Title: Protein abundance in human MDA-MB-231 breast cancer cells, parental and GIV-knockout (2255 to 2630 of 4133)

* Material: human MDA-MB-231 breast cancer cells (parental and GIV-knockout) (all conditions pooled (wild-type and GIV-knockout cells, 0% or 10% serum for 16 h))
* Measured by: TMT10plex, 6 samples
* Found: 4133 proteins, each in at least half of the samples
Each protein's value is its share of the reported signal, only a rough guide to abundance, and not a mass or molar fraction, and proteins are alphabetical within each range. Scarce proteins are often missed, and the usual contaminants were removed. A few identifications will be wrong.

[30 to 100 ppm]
gene,protein
ABCB7,ATP-binding cassette sub-family B member 7 mitochondrial
ABCC1,ABC-type glutathione-S-conjugate transporter
ABHD14B,Protein ABHD14B
ABI1,Abl interactor 1
ACBD5,Acyl-CoA-binding domain-containing protein 5
ACP1,Low molecular weight phosphotyrosine protein phosphatase
ACSF3,"Malonate--CoA ligase ACSF3, mitochondrial"
ACTB,"Actin, cytoplasmic 1"
ACTR10,Actin-related protein 10
ACY1,N-acyl-L-amino-acid amidohydrolase
ADD3,Gamma-adducin
ADO,2-aminoethanethiol dioxygenase
AGPAT1,1-acyl-sn-glycerol-3-phosphate acyltransferase alpha
AKAP1,"A-kinase anchor protein 1, mitochondrial"
ALDH16A1,Aldehyde dehydrogenase family 16 member A1
ALDH4A1,"Delta-1-pyrroline-5-carboxylate dehydrogenase, mitochondrial"
ALG1,Chitobiosyldiphosphodolichol beta-mannosyltransferase
ANKHD1,Ankyrin repeat and KH domain-containing protein 1
ANO6,Anoctamin
ANPEP,Aminopeptidase N
AP3S1,AP-3 complex subunit sigma-1
APTX,Aprataxin
ARF1,ADP-ribosylation factor 1
ARFGAP2,ADP-ribosylation factor GTPase-activating protein 2
ARL3,ADP-ribosylation factor-like protein 3
ARMC1,Armadillo repeat-containing protein 1
ARMT1,Damage-control phosphatase ARMT1
ASAH1,Acid ceramidase
ASCC3,Activating signal cointegrator 1 complex subunit 3
ATAD1,Outer mitochondrial transmembrane helix translocase
ATG3,Ubiquitin-like-conjugating enzyme ATG3
ATP5MG,"ATP synthase F(0) complex subunit g, mitochondrial"
ATP6V1E1,V-type proton ATPase subunit E 1
ATXN2,Ataxin-2
AURKA,Aurora kinase A
BAD,Bcl2-associated agonist of cell death
BAIAP2L1,BAR/IMD domain-containing adapter protein 2-like 1
BCS1L,Mitochondrial chaperone BCS1
BMI1,Polycomb complex protein BMI-1
BMP2K,BMP-2-inducible protein kinase
BRD3,Bromodomain-containing protein 3
BRMS1L,Breast cancer metastasis-suppressor 1-like protein
BSG,Basigin
BUD31,Protein BUD31 homolog
C2CD5,C2 domain-containing protein 5
C5orf24,UPF0461 protein C5orf24
C9orf78,Splicing factor C9orf78
CACTIN,Splicing factor Cactin
CARM1,Histone-arginine methyltransferase CARM1
CBX4,E3 SUMO-protein ligase CBX4
CCDC22,Coiled-coil domain-containing protein 22
CCDC9B,Coiled-coil domain-containing protein 9B
CD320,CD320 antigen
CDYL,Chromodomain Y-like protein
CEMIP,Cell migration-inducing and hyaluronan-binding protein
CFDP1,Craniofacial development protein 1
CKAP2,Cytoskeleton-associated protein 2
CLASP1,CLIP-associating protein 1
CLNS1A,Methylosome subunit pICln
CLPTM1,Putative lipid scramblase CLPTM1
CLU,Clusterin
COPE,Coatomer subunit epsilon
COPS3,COP9 signalosome complex subunit 3
COPS4,COP9 signalosome complex subunit 4
COPS8,COP9 signalosome complex subunit 8
COPZ1,Coatomer subunit zeta
CORO7-PAM16,Coronin
CPPED1,Serine/threonine-protein phosphatase CPPED1
CRIP2,Cysteine-rich protein 2
CSRP2,Cysteine and glycine-rich protein 2
CTCF,Transcriptional repressor CTCF
CTSS,Cathepsin S
CUL2,Cullin-2
CUL4A,Cullin-4A
CWC22,Pre-mRNA-splicing factor CWC22 homolog
CYFIP1,Cytoplasmic FMR1-interacting protein 1
CYP51A1,Lanosterol 14-alpha demethylase
DBR1,Lariat debranching enzyme
DCTN4,Dynactin subunit 4
DCXR,L-xylulose reductase
DDB2,DNA damage-binding protein 2
DDRGK1,DDRGK domain-containing protein 1
DDX51,ATP-dependent RNA helicase DDX51
DHRS7,Dehydrogenase/reductase SDR family member 7
DIABLO,Diablo IAP-binding mitochondrial protein
DIAPH2,Diaphanous homolog 2 (Drosophila) isoform CRA_c
DLGAP5,Disks large-associated protein 5
DNAJC1,DnaJ homolog subfamily C member 1
DR1,Protein Dr1
DRAP1,Dr1-associated corepressor
EEF1A2,Elongation factor 1-alpha
EFL1,Elongation factor-like GTPase 1
EIF2B3,Translation initiation factor eIF2B subunit gamma
EIF2D,Eukaryotic translation initiation factor 2D
ELMO2,Engulfment and cell motility protein 2
EMC10,ER membrane protein complex subunit 10
ENDOD1,Endonuclease domain-containing 1 protein
ENSA,Alpha-endosulfine
EPN1,Epsin-1
EPS8,Epidermal growth factor receptor kinase substrate 8
ERCC3,General transcription and DNA repair factor IIH helicase/translocase subunit XPB
EXOC1,Exocyst complex component 1
EXOC8,Exocyst complex component 8
EXOSC4,Exosome complex component RRP41
EXOSC9,Exosome complex component RRP45
FAM114A1,Protein NOXP20
FAM98B,Protein FAM98B
FDX1,"Adrenodoxin, mitochondrial"
FHL3,Four and a half LIM domains protein 3
FKBP14,Peptidyl-prolyl cis-trans isomerase FKBP14
FNDC3A,Fibronectin type-III domain-containing protein 3A
FOXK1,Forkhead box protein K1
GAA,Lysosomal alpha-glucosidase
GABARAP,GABA type A receptor-associated protein
GALK1,Galactokinase
GBF1,Golgi-specific brefeldin A-resistance guanine nucleotide exchange factor 1
GCA,Grancalcin
GEMIN4,Gem-associated protein 4
GFM2,"Ribosome-releasing factor 2, mitochondrial"
GFUS,GDP-L-fucose synthase
GGH,Gamma-glutamyl hydrolase
GLYR1,Cytokine-like nuclear factor N-PAC
GMPPB,Mannose-1-phosphate guanylyltransferase catalytic subunit beta
GNE,Bifunctional UDP-N-acetylglucosamine 2-epimerase/N-acetylmannosamine kinase
GNL3L,Guanine nucleotide-binding protein-like 3-like protein
GORASP1,Golgi reassembly-stacking protein 1
GPS1,COP9 signalosome complex subunit 1
GTPBP1,GTP-binding protein 1
GTPBP6,Putative GTP-binding protein 6
GUK1,Guanylate kinase
GUSB,Beta-glucuronidase
GYG1,Glycogenin-1
HAGH,Hydroxyacylglutathione hydrolase mitochondrial
HARS2,"Histidine--tRNA ligase, mitochondrial"
HELLS,Lymphoid-specific helicase
HMG20A,High mobility group protein 20A
HNRNPL,Heterogeneous nuclear ribonucleoprotein L
HOMER3,Homer protein homolog 3
HSDL1,Inactive hydroxysteroid dehydrogenase-like protein 1
HSPA14,Heat shock 70 kDa protein 14
IFIT1,Antiviral innate immune response effector IFIT1
IFIT2,Interferon-induced protein with tetratricopeptide repeats 2
INCENP,Inner centromere protein
INPPL1,"Phosphatidylinositol 3,4,5-trisphosphate 5-phosphatase 2"
INTS13,Integrator complex subunit 13
IPO4,Importin-4
IQGAP3,Ras GTPase-activating-like protein IQGAP3
IRGQ,Immunity-related GTPase family Q protein
ISCU,Iron-sulfur cluster assembly enzyme ISCU
ITPRID2,Protein ITPRID2
JMJD6,Bifunctional arginine demethylase and lysyl-hydroxylase JMJD6
JPT2,Jupiter microtubule-associated homolog 2
KCTD10,BTB/POZ domain-containing adapter for CUL3-mediated RhoA degradation protein 3
KIF11,Kinesin-like protein KIF11
KIF23,Kinesin-like protein
KIF4A,Chromosome-associated kinesin KIF4A
KIFC1,Kinesin-like protein KIFC1
KPNA3,Importin subunit alpha-4
KPNA4,Importin subunit alpha
KPNA6,Importin subunit alpha-7
KYAT3,Kynurenine--oxoglutarate transaminase 3
L2HGDH,"L-2-hydroxyglutarate dehydrogenase, mitochondrial"
LIPA,Lysosomal acid lipase/cholesteryl ester hydrolase
LMAN2L,VIP36-like protein
LMF2,Lipase maturation factor 2
LSG1,Large subunit GTPase 1 homolog
LSM14A,Protein LSM14 homolog A
LSM14B,Protein LSM14 homolog B
LSM4,U6 snRNA-associated Sm-like protein LSm4
LYPLA1,Acyl-protein thioesterase 1
MACROD1,ADP-ribose glycohydrolase MACROD1
MAGT1,Dolichyl-diphosphooligosaccharide--protein glycosyltransferase subunit MAGT1
MAN2B1,Lysosomal alpha-mannosidase
MAP1LC3B2,Microtubule-associated protein 1 light chain 3 beta 2
MAP7,Ensconsin
MAPRE2,Microtubule-associated protein RP/EB family member 2
MBD2,Methyl-CpG-binding domain protein 2
MCAT,"Malonyl-CoA-acyl carrier protein transacylase, mitochondrial"
MCTS1,Malignant T-cell-amplified sequence 1
MECR,"Enoyl-[acyl-carrier-protein] reductase, mitochondrial"
MED4,Mediator of RNA polymerase II transcription subunit 4
MEN1,Menin
MFN2,Mitofusin-2
MGST1,Microsomal glutathione S-transferase 1
MIPEP,Mitochondrial intermediate peptidase
MISP,Mitotic interactor and substrate of PLK1
MLLT1,Protein ENL
MMAB,Corrinoid adenosyltransferase MMAB
MNAT1,CDK-activating kinase assembly factor MAT1
MORF4L2,Mortality factor 4-like protein 2
MRPL28,39S ribosomal protein L28 mitochondrial
MRPL50,Large ribosomal subunit protein mL50
MSI2,RNA-binding protein Musashi homolog 2
MSRB2,"Methionine-R-sulfoxide reductase B2, mitochondrial"
MTCH1,Mitochondrial carrier homolog 1
MTPAP,"Poly(A) RNA polymerase, mitochondrial"
MTPN,Myotrophin
MVB12A,Multivesicular body subunit 12A
MYL9,Myosin regulatory light polypeptide 9
MYO18A,Unconventional myosin-XVIIIa
NAGK,N-acetyl-D-glucosamine kinase
NCL,Nucleolin
NDRG3,Protein NDRG3
NDUFA13,NADH dehydrogenase [ubiquinone] 1 alpha subcomplex subunit 13
NDUFA6,NADH dehydrogenase [ubiquinone] 1 alpha subcomplex subunit 6
NDUFAB1,"Acyl carrier protein, mitochondrial"
NDUFAF1,Complex I intermediate-associated protein 30 mitochondrial
NDUFB9,Complex I-B22
NECAP2,Adaptin ear-binding coat-associated protein 2
NELFA,Negative elongation factor A
NEMF,Ribosome quality control complex subunit NEMF
NEU1,Sialidase-1
NFS1,Cysteine desulfurase
NOA1,Nitric oxide-associated protein 1
NOC4L,Nucleolar complex protein 4 homolog
NOM1,Nucleolar MIF4G domain-containing protein 1
NOSIP,Nitric oxide synthase-interacting protein
NQO2,Ribosyldihydronicotinamide dehydrogenase [quinone]
NRDC,Nardilysin
NSD2,Histone-lysine N-methyltransferase NSD2
NSRP1,Coiled-coil domain-containing protein 55
NUDCD2,NudC domain-containing protein 2
NUP188,Nucleoporin NUP188
NUP43,Nucleoporin Nup43
NUTF2,Nuclear transport factor 2
OCIAD2,OCIA domain-containing protein 2
OGFOD1,Prolyl 3-hydroxylase OGFOD1
OGFR,Opioid growth factor receptor
OPTN,Optineurin
OS9,Protein OS-9
OSBPL9,Oxysterol-binding protein-related protein 9
OSGEP,tRNA N6-adenosine threonylcarbamoyltransferase
OSTF1,Osteoclast-stimulating factor 1
OXA1L,Mitochondrial inner membrane protein OXA1L
OXSM,"3-oxoacyl-[acyl-carrier-protein] synthase, mitochondrial"
PAIP2,Polyadenylate-binding protein-interacting protein 2
PALS2,Membrane protein palmitoylated 6 (MAGUK p55 subfamily member 6) isoform CRA_a
PARN,Poly(A)-specific ribonuclease PARN
PARP2,Poly [ADP-ribose] polymerase
PCM1,Pericentriolar material 1 protein
PDCD4,Programmed cell death protein 4
PDCD5,Programmed cell death protein 5
PDCL3,Phosducin-like protein 3
PELO,Protein pelota homolog
PELP1,Modulator of non-genomic activity of estrogen receptor
PEX19,Peroxisomal biogenesis factor 19
PFN2,Profilin
PGM2,Phosphopentomutase
PHF6,PHD finger protein 6
PIGK,GPI-anchor transamidase
PLAU,Urokinase-type plasminogen activator
PLP2,Proteolipid protein 2
PLXNA1,Plexin-A1
PMVK,Phosphomevalonate kinase
PNPO,Pyridoxal 5'-phosphate synthase
POP1,Ribonucleases P/MRP protein subunit POP1
PPP1CB,Serine/threonine-protein phosphatase PP1-beta catalytic subunit
PPP1CC,Serine/threonine-protein phosphatase PP1-gamma catalytic subunit
PPP1R8,Nuclear inhibitor of protein phosphatase 1
PPP4C,Serine/threonine-protein phosphatase 4 catalytic subunit
PPP4R2,Serine/threonine-protein phosphatase 4 regulatory subunit 2
PRKAA1,5'-AMP-activated protein kinase catalytic subunit alpha-1
PRKACA,cAMP-dependent protein kinase catalytic subunit alpha
PRKAG1,5'-AMP-activated protein kinase subunit gamma-1
PRKCI,Protein kinase C iota type
PRPS1,Ribose-phosphate pyrophosphokinase 1
PSMD6,26S proteasome non-ATPase regulatory subunit 6
PTGES,Prostaglandin E synthase
PTPRM,Protein-tyrosine-phosphatase
PTX3,Pentraxin-related protein PTX3
PUS1,Pseudouridylate synthase 1 homolog
PUS7,Pseudouridylate synthase 7 homolog
PXDN,Peroxidasin homolog
PXN,Paxillin
PYM1,Partner of Y14 and mago
RAB31,Ras-related protein Rab-31
RAB34,Ras-related protein Rab-34 isoform NARR
RAB4A,Ras-related protein Rab-4A
RALY,RNA-binding protein Raly
RBM19,Probable RNA-binding protein 19
RDH14,Retinol dehydrogenase 14
REPS1,RalBP1-associated Eps domain-containing protein 1
RETSAT,"All-trans-retinol 13,14-reductase"
RGS10,Regulator of G-protein signaling 10
RHOF,Rho-related GTP-binding protein RhoF
RIOX1,Ribosomal oxygenase 1
RMDN3,Regulator of microtubule dynamics protein 3
RNASET2,Ribonuclease T2
RPF1,Ribosome production factor 1
RPIA,Ribose-5-phosphate isomerase
RPL10,Large ribosomal subunit protein uL16
RPRD1A,Regulation of nuclear pre-mRNA domain-containing protein 1A
RPS27,Small ribosomal subunit protein eS27
RRAGA,Ras-related GTP-binding protein A
RRAS,Ras-related protein R-Ras
RRM2,Ribonucleoside-diphosphate reductase subunit M2
RSU1,Ras suppressor protein 1
RTCA,RNA 3'-terminal phosphate cyclase
RUFY1,RUN and FYVE domain-containing protein 1
RWDD1,RWD domain-containing protein 1
S100A11,Protein S100-A11
S100A6,Protein S100
SAP130,Histone deacetylase complex subunit SAP130
SCPEP1,Retinoid-inducible serine carboxypeptidase
SCYL1,N-terminal kinase-like protein
SDF2L1,Stromal cell-derived factor 2-like protein 1
SDR39U1,Epimerase family protein SDR39U1
SELENBP1,Methanethiol oxidase
SEPHS1,"Selenide, water dikinase 1"
SEPTIN10,Septin
SETD3,Actin-histidine N-methyltransferase
SH3BP4,SH3 domain-binding protein 4
SHTN1,Shootin-1
SLC1A5,Neutral amino acid transporter B(0)
SLC27A4,Long-chain fatty acid transport protein 4
SLC29A1,Equilibrative nucleoside transporter 1
SLU7,Pre-mRNA-splicing factor SLU7
SMAP1,Stromal membrane-associated protein 1
SMARCA1,SWI/SNF-related matrix-associated actin-dependent regulator of chromatin subfamily A member 1
SNX12,Sorting nexin-12
SPANXB1,Sperm protein associated with the nucleus on the X chromosome B1
SPECC1,Cytospin-B
SPECC1L,Cytospin-A
SPIN1,Spindlin-1
SRP9,Signal recognition particle 9 kDa protein
STK3,Serine/threonine-protein kinase 3
STOM,Stomatin
STX12,Syntaxin-12
STX18,Syntaxin-18
STX7,Syntaxin-7
SUGP1,SURP and G-patch domain-containing protein 1
SUMO2,Small ubiquitin-related modifier 2
SUMO3,Small ubiquitin-related modifier 3
SUN2,SUN domain-containing protein 2
SUZ12,Polycomb protein SUZ12
TACSTD2,Tumor-associated calcium signal transducer 2
TASOR,Protein TASOR
TBC1D10B,TBC1 domain family member 10B
TBCC,Tubulin-specific chaperone C
TBCE,Tubulin-folding cofactor E
TCEAL3,Transcription elongation factor A protein-like 3
TDRKH,Tudor and KH domain containing isoform CRA_a
TIMM17B,Mitochondrial import inner membrane translocase subunit Tim17-B
TIMM21,Mitochondrial import inner membrane translocase subunit Tim21
TIMM8A,Mitochondrial import inner membrane translocase subunit Tim8 A
TMEM109,Voltage-gated monoatomic cation channel TMEM109
TMEM70,"Transmembrane protein 70, mitochondrial"
TMSB4X,Thymosin beta-4
TNPO3,Transportin-3
TOR1A,Torsin-1A
TOR1AIP1,Torsin-1A-interacting protein 1
TRIOBP,TRIO and F-actin-binding protein
TWF2,Twinfilin-2
UAP1L1,UDP-N-acetylhexosamine pyrophosphorylase-like protein 1
UBE2T,Ubiquitin-conjugating enzyme E2 T
UBE2V2,Ubiquitin-conjugating enzyme E2 variant 2
UBE2Z,Ubiquitin-conjugating enzyme E2 Z
UBE4A,Ubiquitin conjugation factor E4 A
UBFD1,Ubiquitin domain-containing protein UBFD1
UBR5,E3 ubiquitin-protein ligase UBR5
USP15,Ubiquitin carboxyl-terminal hydrolase 15
USP36,Ubiquitin carboxyl-terminal hydrolase 36
UTP11,Probable U3 small nucleolar RNA-associated protein 11
UTP25,U3 small nucleolar RNA-associated protein 25 homolog
UTP6,U3 small nucleolar RNA-associated protein 6 homolog
WBP2,WW domain-binding protein 2
WDFY1,WD repeat and FYVE domain-containing protein 1
WDR44,WD repeat-containing protein 44
WDR55,WD repeat-containing protein 55
WDR70,WD repeat-containing protein 70
WDR77,Methylosome protein WDR77
XAB2,Pre-mRNA-splicing factor SYF1
XPO5,Exportin-5
XPOT,Exportin-T
YTHDF2,YTH domain-containing family protein 2
ZNF830,Zinc finger protein 830